Proteome of human patient-derived GNS166 glioblastoma stem cells [1-341 of 3410]

GNS166 is a glioblastoma stem cell line derived from a patient's tumour. It is grown as an adherent culture in serum-free neural stem cell medium with EGF and bFGF. Cells were either left untreated or exposed to MTP150, and this profile combines both conditions. MTP150 is an indole-based multitarget small molecule that joins parts of Contilisant and the pan-HDAC inhibitor belinostat, and it is designed to inhibit histone deacetylases, monoamine oxidases and cholinesterases while also acting on histamine H3 and sigma-1 receptors.

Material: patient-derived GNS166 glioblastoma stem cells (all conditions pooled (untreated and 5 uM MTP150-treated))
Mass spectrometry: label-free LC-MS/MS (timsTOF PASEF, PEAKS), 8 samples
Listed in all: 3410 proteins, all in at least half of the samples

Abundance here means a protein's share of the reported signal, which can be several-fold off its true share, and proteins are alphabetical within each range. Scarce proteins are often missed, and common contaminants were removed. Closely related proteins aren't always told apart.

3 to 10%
gene,name
VIM,Vimentin

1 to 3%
symbol,protein_name
ACTG1,"Actin, cytoplasmic 2"
ANXA2,Annexin A2
ENO1,Alpha-enolase
FLNA,Filamin-A
GAPDH,Glyceraldehyde-3-phosphate dehydrogenase
H4C1,Histone H4
PKM,Pyruvate kinase PKM

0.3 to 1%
symbol,description
ACTN4,Alpha-actinin-4
AHNAK,Neuroblast differentiation-associated protein AHNAK
ALDOA,Fructose-bisphosphate aldolase A
ANXA1,Annexin A1
ATP5F1B,"ATP synthase F(1) complex subunit beta, mitochondrial"
CKB,Creatine kinase B-type
CLTC,Clathrin heavy chain 1
DYNC1H1,Cytoplasmic dynein 1 heavy chain 1
EEF1A1,Elongation factor 1-alpha 1
EEF1G,Elongation factor 1-gamma
EEF2,Elongation factor 2
FASN,Fatty acid synthase
G6PD,Glucose-6-phosphate 1-dehydrogenase
GANAB,Neutral alpha-glucosidase AB
H1-2,Histone H1.2
HNRNPA1,Heterogeneous nuclear ribonucleoprotein A1
HNRNPA2B1,Heterogeneous nuclear ribonucleoproteins A2/B1
HNRNPK,Heterogeneous nuclear ribonucleoprotein K
HNRNPU,Heterogeneous nuclear ribonucleoprotein U
HSP90AA1,Heat shock protein HSP 90-alpha
HSP90AB1,Heat shock protein HSP 90-beta
HSP90B1,Endoplasmin
HSPA5,Endoplasmic reticulum chaperone BiP
HSPA8,Heat shock cognate 71 kDa protein
HSPA9,"Stress-70 protein, mitochondrial"
HSPD1,"60 kDa heat shock protein, mitochondrial"
LDHA,L-lactate dehydrogenase A chain
LMNA,Prelamin-A/C
MAP1B,Microtubule-associated protein 1B
MYH9,Myosin-9
NPM1,Nucleophosmin
P4HB,Protein disulfide-isomerase
PGK1,Phosphoglycerate kinase 1
PLEC,Plectin
PPIA,Peptidyl-prolyl cis-trans isomerase A
PRDX1,Peroxiredoxin-1
PRKDC,DNA-dependent protein kinase catalytic subunit
PYGB,"Glycogen phosphorylase, brain form"
TKT,Transketolase
TPI1,Triosephosphate isomerase
UBA1,Ubiquitin-like modifier-activating enzyme 1
UCHL1,Ubiquitin carboxyl-terminal hydrolase isozyme L1
VCP,Transitional endoplasmic reticulum ATPase

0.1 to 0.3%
gene,protein
ACLY,ATP-citrate synthase
ACTC1,"Actin, alpha cardiac muscle 1"
ACTN1,Alpha-actinin-1
AHCY,Adenosylhomocysteinase
AKR1B1,Aldo-keto reductase family 1 member B1
ANXA5,Annexin A5
ATP1A1,Sodium/potassium-transporting ATPase subunit alpha-1
ATP5F1A,"ATP synthase F(1) complex subunit alpha, mitochondrial"
CALM2,Calmodulin-2
CALR,Calreticulin
CANX,Calnexin
CAP1,Adenylyl cyclase-associated protein 1
CAST,Calpastatin
CCT2,T-complex protein 1 subunit beta
CCT3,T-complex protein 1 subunit gamma
CCT4,T-complex protein 1 subunit delta
CCT5,T-complex protein 1 subunit epsilon
CCT7,T-complex protein 1 subunit eta
CCT8,T-complex protein 1 subunit theta
CD44,CD44 antigen
CFL1,Cofilin-1
CLIC1,Chloride intracellular channel protein 1
CNN3,Calponin-3
CORO1C,Coronin-1C
CTSD,Cathepsin D
CYB5R3,NADH-cytochrome b5 reductase 3
DHCR24,Delta(24)-sterol reductase
DHX9,ATP-dependent RNA helicase A
EIF4A1,Eukaryotic initiation factor 4A-I
EZR,Ezrin
FH,"Fumarate hydratase, mitochondrial"
FKBP4,Peptidyl-prolyl cis-trans isomerase FKBP4
FLNB,Filamin-B
FSCN1,Fascin
G3BP1,Ras GTPase-activating protein-binding protein 1
GPI,Glucose-6-phosphate isomerase
GSTP1,Glutathione S-transferase P
HMGB1,High mobility group protein B1
HNRNPA3,Heterogeneous nuclear ribonucleoprotein A3
HNRNPAB,Heterogeneous nuclear ribonucleoprotein A/B
HNRNPC,Heterogeneous nuclear ribonucleoproteins C1/C2
HNRNPD,Heterogeneous nuclear ribonucleoprotein D0
HNRNPL,Heterogeneous nuclear ribonucleoprotein L
HNRNPM,Heterogeneous nuclear ribonucleoprotein M
HSPA1A,Heat shock 70 kDa protein 1A
HSPA4,Heat shock 70 kDa protein 4
IMPDH2,Inosine-5'-monophosphate dehydrogenase 2
IQGAP1,Ras GTPase-activating-like protein IQGAP1
KPNB1,Importin subunit beta-1
LDHB,L-lactate dehydrogenase B chain
LGALS1,Galectin-1
LMNB1,Lamin-B1
LRPPRC,"Leucine-rich PPR motif-containing protein, mitochondrial"
MAP4,Microtubule-associated protein 4
MATR3,Matrin-3
MDH1,"Malate dehydrogenase, cytoplasmic"
MDH2,"Malate dehydrogenase, mitochondrial"
MSN,Moesin
MYL6,Myosin light polypeptide 6
MYOF,Myoferlin
NES,Nestin
NME1,Nucleoside diphosphate kinase A
NONO,Non-POU domain-containing octamer-binding protein
PABPC1,Polyadenylate-binding protein 1
PARP1,Poly [ADP-ribose] polymerase 1
PCNA,Proliferating cell nuclear antigen
PDIA3,Protein disulfide-isomerase A3
PEBP1,Phosphatidylethanolamine-binding protein 1
PGAM1,Phosphoglycerate mutase 1
PGD,"6-phosphogluconate dehydrogenase, decarboxylating"
PPIB,Peptidyl-prolyl cis-trans isomerase B
PRDX6,Peroxiredoxin-6
PSMD2,26S proteasome non-ATPase regulatory subunit 2
PSMD7,26S proteasome non-ATPase regulatory subunit 7
PTBP1,Polypyrimidine tract-binding protein 1
RACK1,Small ribosomal subunit protein RACK1
RAN,GTP-binding nuclear protein Ran
RPL12,Large ribosomal subunit protein uL11
RPL15,Large ribosomal subunit protein eL15
RPL17,Large ribosomal subunit protein uL22
RPL3,Large ribosomal subunit protein uL3
RPL4,Large ribosomal subunit protein uL4
RPL5,Large ribosomal subunit protein uL18
RPL7,Large ribosomal subunit protein uL30
RPL7A,Large ribosomal subunit protein eL8
RPLP0,Large ribosomal subunit protein uL10
RPLP2,Large ribosomal subunit protein P2
RPN1,Dolichyl-diphosphooligosaccharide--protein glycosyltransferase subunit 1
RPS17,Small ribosomal subunit protein eS17
RPS3,Small ribosomal subunit protein uS3
RPS3A,Small ribosomal subunit protein eS1
RPS4X,"Small ribosomal subunit protein eS4, X isoform"
RPS9,Small ribosomal subunit protein uS4
RPSA,Small ribosomal subunit protein uS2
S100A10,Protein S100-A10
SFPQ,"Splicing factor, proline- and glutamine-rich"
SLC25A3,Solute carrier family 25 member 3
SLC25A6,ADP/ATP translocase 3
SPTAN1,"Spectrin alpha chain, non-erythrocytic 1"
SPTBN1,"Spectrin beta chain, non-erythrocytic 1"
STIP1,Stress-induced-phosphoprotein 1
SYNCRIP,Heterogeneous nuclear ribonucleoprotein Q
TAGLN2,Transgelin-2
TCP1,T-complex protein 1 subunit alpha
TLN1,Talin-1
TRIM28,Transcription intermediary factor 1-beta
TUBB,Tubulin beta chain
TXNRD1,"Thioredoxin reductase 1, cytoplasmic"
UAP1,UDP-N-acetylhexosamine pyrophosphorylase
VCL,Vinculin
VDAC1,Non-selective voltage-gated ion channel VDAC1
VDAC2,Non-selective voltage-gated ion channel VDAC2
WDR1,WD repeat-containing protein 1
XRCC5,X-ray repair cross-complementing protein 5
XRCC6,X-ray repair cross-complementing protein 6
YBX1,Y-box-binding protein 1
YWHAB,14-3-3 protein beta/alpha
YWHAE,14-3-3 protein epsilon
YWHAZ,14-3-3 protein zeta/delta

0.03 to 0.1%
gene,name
AARS1,"Alanine--tRNA ligase, cytoplasmic"
ACAT2,"Acetyl-CoA acetyltransferase, cytosolic"
ACOT7,Cytosolic acyl coenzyme A thioester hydrolase
ACSL3,Fatty acid CoA ligase Acsl3
ACTR2,Actin-related protein 2
ACTR3,Actin-related protein 3
ALDOC,Fructose-bisphosphate aldolase C
ANXA6,Annexin A6
APEX1,DNA repair nuclease/redox regulator APEX1
APMAP,Adipocyte plasma membrane-associated protein
ARHGDIA,Rho GDP-dissociation inhibitor 1
ATP2A2,Sarcoplasmic/endoplasmic reticulum calcium ATPase 2
ATP6V1A,V-type proton ATPase catalytic subunit A
ATP6V1B2,"V-type proton ATPase subunit B, brain isoform"
BLVRA,Biliverdin reductase A
CALD1,Caldesmon
CALU,Calumenin
CAND1,Cullin-associated NEDD8-dissociated protein 1
CAPZB,F-actin-capping protein subunit beta
CAVIN1,Caveolae-associated protein 1
CCT6A,T-complex protein 1 subunit zeta
CENPB,Major centromere autoantigen B
CKAP4,Cytoskeleton-associated protein 4
CKAP5,Cytoskeleton-associated protein 5
COPA,Coatomer subunit alpha
COPB2,Coatomer subunit beta'
CPNE3,Copine-3
CS,"Citrate synthase, mitochondrial"
CSE1L,Exportin-2
DDX17,Probable ATP-dependent RNA helicase DDX17
DDX3X,ATP-dependent RNA helicase DDX3X
DDX5,Probable ATP-dependent RNA helicase DDX5
DHX15,ATP-dependent RNA helicase DHX15
DPYSL2,Dihydropyrimidinase-related protein 2
EEF1D,Elongation factor 1-delta
EHD4,EH domain-containing protein 4
EIF2S1,Eukaryotic translation initiation factor 2 subunit 1
EIF2S3,Eukaryotic translation initiation factor 2 subunit 3
EIF3A,Eukaryotic translation initiation factor 3 subunit A
EIF3B,Eukaryotic translation initiation factor 3 subunit B
EIF3M,Eukaryotic translation initiation factor 3 subunit M
EIF4G1,Eukaryotic translation initiation factor 4 gamma 1
EIF5A,Eukaryotic translation initiation factor 5A-1
EIF5B,Eukaryotic translation initiation factor 5B
EMD,Emerin
EPHA2,Ephrin type-A receptor 2
EPRS1,Bifunctional glutamate/proline--tRNA ligase
ESD,S-formylglutathione hydrolase
ESYT1,Extended synaptotagmin-1
FDFT1,Squalene synthase
GARS1,Glycine--tRNA ligase
GDI1,Rab GDP dissociation inhibitor alpha
GDI2,Rab GDP dissociation inhibitor beta
GLO1,Lactoylglutathione lyase
GOT1,"Aspartate aminotransferase, cytoplasmic"
GOT2,"Aspartate aminotransferase, mitochondrial"
H2AZ1,Histone H2A.Z
HADHA,"Trifunctional enzyme subunit alpha, mitochondrial"
HINT1,Adenosine 5'-monophosphoramidase HINT1
HNRNPR,Heterogeneous nuclear ribonucleoprotein R
HSD17B4,Peroxisomal multifunctional enzyme type 2
HSPB1,Heat shock protein beta-1
HUWE1,E3 ubiquitin-protein ligase HUWE1
HYOU1,Hypoxia up-regulated protein 1
IARS1,"Isoleucine--tRNA ligase, cytoplasmic"
IDH2,"Isocitrate dehydrogenase [NADP], mitochondrial"
ILF2,Interleukin enhancer-binding factor 2
ILF3,Interleukin enhancer-binding factor 3
IPO5,Importin-5
IPO7,Importin-7
ITGA3,Integrin alpha-3
KHSRP,Far upstream element-binding protein 2
KTN1,Kinectin
LAMP2,Lysosome-associated membrane glycoprotein 2
LAP3,Cytosol aminopeptidase
LARS1,"Leucine--tRNA ligase, cytoplasmic"
LMNB2,Lamin-B2
LRRC59,Leucine-rich repeat-containing protein 59
LTA4H,Leukotriene A-4 hydrolase
MACF1,"Microtubule-actin cross-linking factor 1, isoforms 1/2/3/4/5"
MACROH2A1,Core histone macro-H2A.1
MAPRE1,Microtubule-associated protein RP/EB family member 1
NAP1L1,Nucleosome assembly protein 1-like 1
NCBP1,Nuclear cap-binding protein subunit 1
NCL,Nucleolin
OAT,"Ornithine aminotransferase, mitochondrial"
PA2G4,Proliferation-associated protein 2G4
PAICS,Bifunctional phosphoribosylaminoimidazole carboxylase/phosphoribosylaminoimidazole succinocarboxamide synthetase
PALLD,Palladin
PARK7,Parkinson disease protein 7
PDCD6IP,Programmed cell death 6-interacting protein
PDIA4,Protein disulfide-isomerase A4
PDIA6,Protein disulfide-isomerase A6
PFKP,"ATP-dependent 6-phosphofructokinase, platelet type"
PFN1,Profilin-1
PHB1,Prohibitin 1
PHB2,Prohibitin-2
PLIN3,Perilipin-3
PLS3,Plastin-3
PPA1,Inorganic pyrophosphatase
PPP2R1A,Serine/threonine-protein phosphatase 2A 65 kDa regulatory subunit A alpha isoform
PRDX2,Peroxiredoxin-2
PRDX4,Peroxiredoxin-4
PRKCSH,Glucosidase 2 subunit beta
PRPF8,Pre-mRNA-processing-splicing factor 8
PSIP1,PC4 and SFRS1-interacting protein
PSMA7,Proteasome subunit alpha type-7
PSMB3,Proteasome subunit beta type-3
PSMD11,26S proteasome non-ATPase regulatory subunit 11
PSMD3,26S proteasome non-ATPase regulatory subunit 3
PSMD6,26S proteasome non-ATPase regulatory subunit 6
PTGR1,Prostaglandin reductase 1
PTPN1,Tyrosine-protein phosphatase non-receptor type 1
RAB5C,Ras-related protein Rab-5C
RARS1,"Arginine--tRNA ligase, cytoplasmic"
RPL10,Large ribosomal subunit protein uL16
RPL10A,Large ribosomal subunit protein uL1
RPL13,Large ribosomal subunit protein eL13
RPL14,Large ribosomal subunit protein eL14
RPL18,Large ribosomal subunit protein eL18
RPL18A,Large ribosomal subunit protein eL20
RPL19,Large ribosomal subunit protein eL19
RPL21,Large ribosomal subunit protein eL21
RPL23,Large ribosomal subunit protein uL14
RPL27,Large ribosomal subunit protein eL27
RPL32,Large ribosomal subunit protein eL32
RPL38,Large ribosomal subunit protein eL38
RPL6,Large ribosomal subunit protein eL6
RPL8,Large ribosomal subunit protein uL2
RPL9,Large ribosomal subunit protein uL6
RPN2,Dolichyl-diphosphooligosaccharide--protein glycosyltransferase subunit 2
RPS10,Small ribosomal subunit protein eS10
RPS11,Small ribosomal subunit protein uS17
RPS13,Small ribosomal subunit protein uS15
RPS14,Small ribosomal subunit protein uS11
RPS15,Small ribosomal subunit protein uS19
RPS15A,Small ribosomal subunit protein uS8
RPS16,Small ribosomal subunit protein uS9
RPS18,Small ribosomal subunit protein uS13
RPS19,Small ribosomal subunit protein eS19
RPS2,Small ribosomal subunit protein uS5
RPS5,Small ribosomal subunit protein uS7
RPS7,Small ribosomal subunit protein eS7
RPS8,Small ribosomal subunit protein eS8
RRBP1,Ribosome-binding protein 1
RTN4,Reticulon-4
S100A6,Protein S100-A6
SEPTIN7,Septin-7
SERBP1,SERPINE1 mRNA-binding protein 1
SERPINH1,Serpin H1
SGTA,Small glutamine-rich tetratricopeptide repeat-containing protein alpha
SHMT2,"Serine hydroxymethyltransferase, mitochondrial"
SLC25A1,"Tricarboxylate transport protein, mitochondrial"
SLC25A5,ADP/ATP translocase 2
SLC2A1,"Solute carrier family 2, facilitated glucose transporter member 1"
SLC3A2,Amino acid transporter heavy chain SLC3A2
SMS,Spermine synthase
SND1,Staphylococcal nuclease domain-containing protein 1
SNRNP200,U5 small nuclear ribonucleoprotein 200 kDa helicase
TALDO1,Transaldolase
TNPO1,Transportin-1
TPM3,Tropomyosin alpha-3 chain
TPT1,Translationally-controlled tumor protein
TUBB3,Tubulin beta-3 chain
TUFM,"Elongation factor Tu, mitochondrial"
TXNDC5,Thioredoxin domain-containing protein 5
UQCRC2,"Cytochrome b-c1 complex subunit 2, mitochondrial"
VARS1,Valine--tRNA ligase
VDAC3,Non-selective voltage-gated ion channel VDAC3
XPO1,Exportin-1
YWHAQ,14-3-3 protein theta

The intermediate filament vimentin is the most abundant protein, followed by glycolytic enzymes such as GAPDH, pyruvate kinase and enolase and by cytoskeletal proteins. Several neural-lineage proteins rank high as well, including the brain form of glycogen phosphorylase, creatine kinase B, UCHL1 and MAP1B, which fits neural stem-like glioma cells. The material includes cells treated with an HDAC-inhibiting compound, so levels of some proteins may differ from untreated cells alone. All replicates are cultures of this one patient-derived line, so they reflect a single individual's tumour.